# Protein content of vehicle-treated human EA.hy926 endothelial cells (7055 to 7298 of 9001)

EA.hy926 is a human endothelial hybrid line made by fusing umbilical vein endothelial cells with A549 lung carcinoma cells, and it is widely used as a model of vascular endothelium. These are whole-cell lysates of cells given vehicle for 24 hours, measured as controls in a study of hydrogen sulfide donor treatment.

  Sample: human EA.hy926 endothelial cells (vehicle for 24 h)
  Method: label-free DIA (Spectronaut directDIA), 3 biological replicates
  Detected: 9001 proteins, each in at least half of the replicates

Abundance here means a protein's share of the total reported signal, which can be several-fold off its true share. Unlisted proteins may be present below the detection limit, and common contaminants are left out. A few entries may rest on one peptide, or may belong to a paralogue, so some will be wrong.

Rank,Gene,Protein id,Protein name,Share (ppm)
7055,RNF13,O43567,E3 ubiquitin-protein ligase RNF13,5.7
7056,CACNB3,P54284,Voltage-dependent L-type calcium channel subunit beta-3,5.7
7057,NFE2L1,Q14494,Endoplasmic reticulum membrane sensor NFE2L1,5.7
7058,PROS1,P07225,Vitamin K-dependent protein S,5.7
7059,KIFC3,Q9BVG8,Kinesin-like protein KIFC3,5.7
7060,PLK4,O00444,Serine/threonine-protein kinase PLK4,5.7
7061,TERF1,P54274,Telomeric repeat-binding factor 1,5.7
7062,ARV1,Q9H2C2,Protein ARV1,5.7
7063,ENTPD5,O75356,Nucleoside diphosphate phosphatase ENTPD5,5.7
7064,EFCC1,Q9HA90,EF-hand and coiled-coil domain-containing protein 1,5.7
7065,SLC25A23,Q9BV35,Mitochondrial adenyl nucleotide antiporter SLC25A23,5.7
7066,CEP350,Q5VT06,Centrosome-associated protein 350,5.7
7067,DCP2,Q8IU60,m7GpppN-mRNA hydrolase,5.7
7068,ARSL,A0A5F9ZHX8,Arylsulfatase L,5.6
7069,JRK,O75564,Jerky protein homolog,5.6
7070,TRIM8,Q9BZR9,E3 ubiquitin-protein ligase TRIM8,5.6
7071,RMI2,Q96E14,RecQ-mediated genome instability protein 2,5.6
7072,PRKX,P51817,cAMP-dependent protein kinase catalytic subunit PRKX,5.6
7073,MRPL52,Q86TS9,Large ribosomal subunit protein mL52,5.6
7074,FEM1B,Q9UK73,Protein fem-1 homolog B,5.6
7075,POLR2D,O15514,DNA-directed RNA polymerase II subunit RPB4,5.6
7076,C1orf174,Q8IYL3,UPF0688 protein C1orf174,5.6
7077,TIGD2,Q4W5G0,Tigger transposable element-derived protein 2,5.6
7078,NDEL1,Q9GZM8,Nuclear distribution protein nudE-like 1,5.6
7079,TEPSIN,A0A1B0GV70,TEPSIN adaptor related protein complex 4 accessory protein,5.6
7080,NSD1,Q96L73,"Histone-lysine N-methyltransferase, H3 lysine-36 specific",5.6
7081,FOSB,P53539,Protein FosB,5.6
7082,PASK,Q96RG2,PAS domain-containing serine/threonine-protein kinase,5.6
7083,YY1AP1,I6L9C2,YY1AP1 protein,5.6
7084,TDRD7,Q8NHU6,Tudor domain-containing protein 7,5.6
7085,RAB1A,P62820,Ras-related protein Rab-1A,5.6
7086,FBXO11,Q86XK2,F-box only protein 11,5.6
7087,ARVCF,O00192,Splicing regulator ARVCF,5.6
7088,HIRIP3,Q9BW71,HIRA-interacting protein 3,5.6
7089,B7Z532,B7Z532,"60 kDa heat shock protein, mitochondrial",5.6
7090,CCDC71,Q8IV32,Coiled-coil domain-containing protein 71,5.6
7091,USB1,Q9BQ65,U6 snRNA phosphodiesterase 1,5.6
7092,SEMA3A,Q14563,Semaphorin-3A,5.6
7093,TUBGCP5,Q96RT8,Gamma-tubulin complex component 5,5.6
7094,JAK2,O60674,Tyrosine-protein kinase JAK2,5.6
7095,POTEI,P0CG38,POTE ankyrin domain family member I,5.6
7096,BTG3,Q14201,Protein BTG3,5.6
7097,CNIH4,Q9P003,Protein cornichon homolog 4,5.6
7098,CENPQ,Q7L2Z9,Centromere protein Q,5.6
7099,COBLL1,Q53SF7,Cordon-bleu protein-like 1,5.6
7100,GAB2,Q9UQC2,GRB2-associated-binding protein 2,5.6
7101,SH3BP5,O60239,SH3 domain-binding protein 5,5.6
7102,BIRC5,O15392,Baculoviral IAP repeat-containing protein 5,5.6
7103,MED7,O43513,Mediator of RNA polymerase II transcription subunit 7,5.6
7104,YJU2B,P13994,Probable splicing factor YJU2B,5.6
7105,RNF146,Q9NTX7,E3 ubiquitin-protein ligase RNF146,5.5
7106,ROBO1,Q9Y6N7,Roundabout homolog 1,5.5
7107,CENPM,Q9NSP4,Centromere protein M,5.5
7108,NPR3,P17342,Atrial natriuretic peptide receptor 3,5.5
7109,SLC25A38,Q96DW6,Mitochondrial glycine transporter,5.5
7110,ASTE1,Q2TB18,Single-strand DNA endonuclease ASTE1,5.5
7111,TTC21B,Q7Z4L5,Tetratricopeptide repeat protein 21B,5.5
7112,KLF10,Q13118,Krueppel-like factor 10,5.5
7113,MSANTD4,Q8NCY6,Myb/SANT-like DNA-binding domain-containing protein 4,5.5
7114,RBM24/RBM38,Q9BX46,RNA-binding protein 24,5.5
7115,TBL1X,O60907,F-box-like/WD repeat-containing protein TBL1X,5.5
7116,DNAH8,A0A075B6F3,Dynein axonemal heavy chain 8,5.5
7117,SLC25A36,Q96CQ1,Solute carrier family 25 member 36,5.5
7118,ZDHHC6,Q9H6R6,Palmitoyltransferase ZDHHC6,5.5
7119,DUS1L,Q6P1R4,tRNA-dihydrouridine(16/17) synthase [NAD(P)(+)]-like,5.5
7120,EPHA4,P54764,Ephrin type-A receptor 4,5.5
7121,CARD10,Q9BWT7,Caspase recruitment domain-containing protein 10,5.5
7122,FBXO7,Q9Y3I1,F-box only protein 7,5.5
7123,ASB7,Q9H672,Ankyrin repeat and SOCS box protein 7,5.5
7124,THSD1,Q9NS62,Thrombospondin type-1 domain-containing protein 1,5.5
7125,CDIN1,Q9Y2V0,CDAN1-interacting nuclease 1,5.5
7126,LRRC42,Q9Y546,Leucine-rich repeat-containing protein 42,5.5
7127,RBPJ,Q06330,Recombining binding protein suppressor of hairless,5.5
7128,LRP2,P98164,Low-density lipoprotein receptor-related protein 2,5.5
7129,NFATC3,Q12968,"Nuclear factor of activated T-cells, cytoplasmic 3",5.5
7130,SNX18,Q96RF0,Sorting nexin-18,5.5
7131,AP5M1,Q9H0R1,AP-5 complex subunit mu-1,5.5
7132,ZRANB3,Q5FWF4,DNA annealing helicase and endonuclease ZRANB3,5.5
7133,PLCL2,Q9UPR0,Inactive phospholipase C-like protein 2,5.4
7134,PIMREG,Q9BSJ6,Protein PIMREG,5.4
7135,EAF1,Q96JC9,ELL-associated factor 1,5.4
7136,HOXB7,P09629,Homeobox protein Hox-B7,5.4
7137,RECK,O95980,Reversion-inducing cysteine-rich protein with Kazal motifs,5.4
7138,CES3,Q6UWW8,Carboxylesterase 3,5.4
7139,ZNF362,Q5T0B9,Zinc finger protein 362,5.4
7140,STARD10,Q9Y365,START domain-containing protein 10,5.4
7141,SIMC1,Q8NDZ2,SUMO-interacting motif-containing protein 1,5.4
7142,FKBPL,Q9UIM3,FK506-binding protein-like,5.4
7143,SOCS6,O14544,Suppressor of cytokine signaling 6,5.4
7144,ALG14,Q96F25,UDP-N-acetylglucosamine transferase subunit ALG14,5.4
7145,PLEKHG2,Q9H7P9,Pleckstrin homology domain-containing family G member 2,5.4
7146,KLHL26,Q53HC5,Kelch-like protein 26,5.4
7147,INO80E,Q8NBZ0,INO80 complex subunit E,5.4
7148,TNFSF15,O95150,Tumor necrosis factor ligand superfamily member 15,5.4
7149,MZT2A,Q6P582,Mitotic-spindle organizing protein 2A,5.4
7150,ARNT,P27540,Aryl hydrocarbon receptor nuclear translocator,5.4
7151,RAMACL/RAMAC,A0A3B3IU46,RNA guanine-N7 methyltransferase-activating subunit-like protein,5.4
7152,C1orf21,Q9H246,Uncharacterized protein C1orf21,5.4
7153,NCKAP5L,Q9HCH0,Nck-associated protein 5-like,5.4
7154,NUBP1,P53384,Cytosolic Fe-S cluster assembly factor NUBP1,5.4
7155,ZNF425,Q6IV72,Zinc finger protein 425,5.4
7156,TNKS,O95271,Poly [ADP-ribose] polymerase tankyrase-1,5.4
7157,FHDC1,Q9C0D6,FH2 domain-containing protein 1,5.4
7158,PICK1,Q9NRD5,PRKCA-binding protein,5.4
7159,FARP2,H7C3M7,"FERM, ARH/RhoGEF and pleckstrin domain protein 2",5.4
7160,GPAM,Q9HCL2,"Glycerol-3-phosphate acyltransferase 1, mitochondrial",5.4
7161,LMF1,Q96S06,Lipase maturation factor 1,5.4
7162,SLC25A21,Q9BQT8,Mitochondrial 2-oxodicarboxylate carrier,5.4
7163,RNF25,Q96BH1,E3 ubiquitin-protein ligase RNF25,5.4
7164,ZNF407,Q9C0G0,Zinc finger protein 407,5.4
7165,ACTN2,P35609,Alpha-actinin-2,5.4
7166,AREL1,O15033,Apoptosis-resistant E3 ubiquitin protein ligase 1,5.4
7167,GARRE1,O15063,Granule associated Rac and RHOG effector protein 1,5.4
7168,TAMALIN,Q7Z6J2,Protein TAMALIN,5.4
7169,PHLDA1,Q8WV24,Pleckstrin homology-like domain family A member 1,5.4
7170,PUS10,Q3MIT2,tRNA pseudouridine synthase Pus10,5.4
7171,BCL3,P20749,B-cell lymphoma 3 protein,5.4
7172,NUP58,Q9BVL2,Nucleoporin p58/p45,5.4
7173,DENND4B,O75064,DENN domain-containing protein 4B,5.4
7174,BRF2,Q9HAW0,Transcription factor IIIB 50 kDa subunit,5.3
7175,APOE,P02649,Apolipoprotein E,5.3
7176,PCDHB2,Q9Y5E7,Protocadherin beta-2,5.3
7177,GPN1,Q9HCN4,GPN-loop GTPase 1,5.3
7178,NSUN6,Q8TEA1,tRNA (cytosine(72)-C(5))-methyltransferase NSUN6,5.3
7179,PCDHGC3,Q9UN70,Protocadherin gamma-C3,5.3
7180,TBXAS1,P24557,Thromboxane-A synthase,5.3
7181,MKNK1,Q9BUB5,MAP kinase-interacting serine/threonine-protein kinase 1,5.3
7182,NFE2L3,Q9Y4A8,Nuclear factor erythroid 2-related factor 3,5.3
7183,ZDHHC17,Q8IUH5,Palmitoyltransferase ZDHHC17,5.3
7184,COX10,Q12887,"Protoheme IX farnesyltransferase, mitochondrial",5.3
7185,ATG4B,Q9Y4P1,Cysteine protease ATG4B,5.3
7186,CRADD,P78560,Death domain-containing protein CRADD,5.3
7187,SPHK2,M0R344,Sphingosine kinase 2,5.3
7188,PIAS1,O75925,E3 SUMO-protein ligase PIAS1,5.3
7189,RIN3,Q8TB24,Ras and Rab interactor 3,5.3
7190,XYLT2,Q9H1B5,Xylosyltransferase 2,5.3
7191,COQ10B,Q9H8M1,"Coenzyme Q-binding protein COQ10 homolog B, mitochondrial",5.3
7192,FAM118B,Q9BPY3,Protein FAM118B,5.3
7193,SLX4,Q8IY92,Structure-specific endonuclease subunit SLX4,5.3
7194,TRAPPC14,Q8WVR3,Trafficking protein particle complex subunit 14,5.3
7195,OBSCN,Q5VST9,Obscurin,5.3
7196,SCAP,Q12770,Sterol regulatory element-binding protein cleavage-activating protein,5.2
7197,TCF7L2,A0A994J711,Transcription factor 7 like 2,5.2
7198,PTEN,A0A024QYR6,Mitochondrial PTENalpha,5.2
7199,DHX32,Q7L7V1,Putative pre-mRNA-splicing factor ATP-dependent RNA helicase DHX32,5.2
7200,TOB1,P50616,Protein Tob1,5.2
7201,RLF,Q13129,Zinc finger protein Rlf,5.2
7202,AMD1,P17707,S-adenosylmethionine decarboxylase proenzyme,5.2
7203,ZNF462,Q96JM2,Zinc finger protein 462,5.2
7204,PLK2,Q9NYY3,Serine/threonine-protein kinase PLK2,5.2
7205,IFT80,Q9P2H3,Intraflagellar transport protein 80 homolog,5.2
7206,GPC4,O75487,Glypican-4,5.2
7207,SLC25A46,Q96AG3,Mitochondrial outer membrane protein SLC25A46,5.2
7208,UNC93B1,Q9H1C4,Protein unc-93 homolog B1,5.2
7209,NR4A3,Q92570,Nuclear receptor subfamily 4 group A member 3,5.2
7210,UBOX5,O94941,RING finger protein 37,5.2
7211,TTN,Q8WZ42,Titin,5.2
7212,WDR53,Q7Z5U6,WD repeat-containing protein 53,5.2
7213,MYH14,Q7Z406,Myosin-14,5.2
7214,TCTN1,Q2MV58,Tectonic-1,5.2
7215,RFX3,P48380,Transcription factor RFX3,5.2
7216,HAUS2,Q9NVX0,HAUS augmin-like complex subunit 2,5.2
7217,CHST3,Q7LGC8,Carbohydrate sulfotransferase 3,5.2
7218,ZBTB44,Q8NCP5,Zinc finger and BTB domain-containing protein 44,5.2
7219,ZNF318,Q5VUA4,Zinc finger protein 318,5.2
7220,DESI2,Q9BSY9,Deubiquitinase DESI2,5.2
7221,FBXL2,Q9UKC9,F-box/LRR-repeat protein 2,5.2
7222,B4DTV1,B4DTV1,"cDNA FLJ55927, highly similar to Amyloid-like protein 2 (CDEIbox-binding protein) (CDEBP)",5.2
7223,PHC1,P78364,Polyhomeotic-like protein 1,5.2
7224,SIX4,Q9UIU6,Homeobox protein SIX4,5.2
7225,ZNF865,P0CJ78,Zinc finger protein 865,5.2
7226,SELENOK,Q9Y6D0,Selenoprotein K,5.2
7227,PHF10,Q8WUB8,PHD finger protein 10,5.2
7228,SEMA4F,O95754,Semaphorin-4F,5.1
7229,NDUFV3,P56181,"NADH dehydrogenase [ubiquinone] flavoprotein 3, mitochondrial",5.1
7230,KLHL12,Q53G59,Kelch-like protein 12,5.1
7231,Q8WYB3,Q8WYB3,Beta II spectrin-short isoform,5.1
7232,ERBB2,P04626,Receptor tyrosine-protein kinase erbB-2,5.1
7233,TRIT1,Q9H3H1,tRNA dimethylallyltransferase,5.1
7234,TTC33,Q6PID6,Tetratricopeptide repeat protein 33,5.1
7235,IL17RA,Q96F46,Interleukin-17 receptor A,5.1
7236,LIMK1,P53667,LIM domain kinase 1,5.1
7237,ADCY3,O60266,Adenylate cyclase type 3,5.1
7238,SS18,Q15532,Protein SSXT,5.1
7239,WWC2,Q6AWC2,Protein WWC2,5.1
7240,PIP4P2,Q8N4L2,"Type 2 phosphatidylinositol 4,5-bisphosphate 4-phosphatase",5.1
7241,FAM8A1,Q9UBU6,Protein FAM8A1,5.1
7242,KLHL21,Q9UJP4,Kelch-like protein 21,5.1
7243,NKIRAS2,Q9NYR9,NF-kappa-B inhibitor-interacting Ras-like protein 2,5.1
7244,ZNF324,O75467,Zinc finger protein 324A,5.1
7245,CMTM3,Q96MX0,CKLF-like MARVEL transmembrane domain-containing protein 3,5.1
7246,MLST8,Q9BVC4,Target of rapamycin complex subunit LST8,5.1
7247,GGNBP2,Q9H3C7,Gametogenetin-binding protein 2,5.1
7248,NPRL3,Q12980,GATOR1 complex protein NPRL3,5.1
7249,TICRR,Q7Z2Z1,Treslin,5.1
7250,SDHC,Q99643,"Succinate dehydrogenase cytochrome b560 subunit, mitochondrial",5.1
7251,USP46,P62068,Ubiquitin carboxyl-terminal hydrolase 46,5.1
7252,CEP20,Q96NB1,Centrosomal protein 20,5.1
7253,ABRAXAS1,Q6UWZ7,BRCA1-A complex subunit Abraxas 1,5.1
7254,AP3M2,P53677,AP-3 complex subunit mu-2,5.1
7255,ZNF597,Q96LX8,Zinc finger protein 597,5.1
7256,FCF1,Q9Y324,rRNA-processing protein FCF1 homolog,5.1
7257,HDHD3,Q9BSH5,Haloacid dehalogenase-like hydrolase domain-containing protein 3,5.1
7258,MED22,Q15528,Mediator of RNA polymerase II transcription subunit 22,5.1
7259,SPINK5,Q9NQ38,Serine protease inhibitor Kazal-type 5,5.1
7260,DVL1/DVL1P1,O14640,Segment polarity protein dishevelled homolog DVL-1,5.1
7261,ZNF358,Q9NW07,Zinc finger protein 358,5
7262,DOT1L,Q8TEK3,"Histone-lysine N-methyltransferase, H3 lysine-79 specific",5
7263,A8K2R5,A8K2R5,Guanine nucleotide-binding protein subunit beta-5,5
7264,BBS4,Q96RK4,BBSome complex member BBS4,5
7265,FBXW11,Q9UKB1,F-box/WD repeat-containing protein 11,5
7266,ITM2C,Q9NQX7,Integral membrane protein 2C,5
7267,ARRDC3,Q96B67,Arrestin domain-containing protein 3,5
7268,DYNC2I1,Q8WVS4,Cytoplasmic dynein 2 intermediate chain 1,5
7269,SLC25A20,O43772,Mitochondrial carnitine/acylcarnitine carrier protein,5
7270,OIP5,O43482,Protein Mis18-beta,5
7271,ZNF595,Q8IYB9,Zinc finger protein 595,5
7272,PORCN,Q9H237,Protein-serine O-palmitoleoyltransferase porcupine,5
7273,RBM18,Q96H35,Probable RNA-binding protein 18,5
7274,RPS6KC1,Q96S38,Ribosomal protein S6 kinase delta-1,5
7275,FLJ00399,Q8NF05,FLJ00399 protein,5
7276,TXNDC16,Q9P2K2,Thioredoxin domain-containing protein 16,5
7277,IFIT2,P09913,Interferon-induced protein with tetratricopeptide repeats 2,5
7278,KCTD3,Q9Y597,BTB/POZ domain-containing protein KCTD3,5
7279,IL31RA,Q8NI17,Interleukin-31 receptor subunit alpha,5
7280,ANKRD1,Q15327,Ankyrin repeat domain-containing protein 1,5
7281,ARHGEF16,Q5VV41,Rho guanine nucleotide exchange factor 16,5
7282,GPR137B,O60478,Integral membrane protein GPR137B,5
7283,LRFN2,Q9ULH4,Leucine-rich repeat and fibronectin type-III domain-containing protein 2,5
7284,SKIC8,Q9GZS3,Superkiller complex protein 8,5
7285,ENKD1,Q9H0I2,Enkurin domain-containing protein 1,5
7286,APBB1,O00213,Amyloid beta precursor protein binding family B member 1,5
7287,PPDPF,Q9H3Y8,Pancreatic progenitor cell differentiation and proliferation factor,5
7288,BPHL,Q86WA6,Serine hydrolase BPHL,5
7289,WDSUB1,Q8N9V3,"WD repeat, SAM and U-box domain-containing protein 1",4.9
7290,SLBP,Q14493,Histone RNA hairpin-binding protein,4.9
7291,ATP2A3,Q93084,Sarcoplasmic/endoplasmic reticulum calcium ATPase 3,4.9
7292,RAB11A,P62491,Ras-related protein Rab-11A,4.9
7293,FZD6,O60353,Frizzled-6,4.9
7294,AGGF1,Q8N302,Angiogenic factor with G patch and FHA domains 1,4.9
7295,BRD9,Q9H8M2,Bromodomain-containing protein 9,4.9
7296,SPIN2A/SPIN2B,Q99865,Spindlin-2A,4.9
7297,B4GALT6,Q9UBX8,"Beta-1,4-galactosyltransferase 6",4.9
7298,IGFBP6,P24592,Insulin-like growth factor-binding protein 6,4.9